T-complex protein 1 subunit beta (CCT2), Felis catus [M3VWY7]

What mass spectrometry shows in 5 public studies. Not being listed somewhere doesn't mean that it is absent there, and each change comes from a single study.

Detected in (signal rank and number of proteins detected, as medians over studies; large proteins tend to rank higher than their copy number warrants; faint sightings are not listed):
  brain: no. 75 of 1300 (1 study)
  renal cortex: no. 120 of 2600 (1 study)
  renal medulla: no. 150 of 2400 (1 study)
  oocytes: no. 260 of 3200 (1 study)
  blood serum: no. 590 of 1600 (1 study)
  connective tissue: no. 970 of 1800 (1 study)
  skeletal muscle: no. 1400 of 2100 (1 study)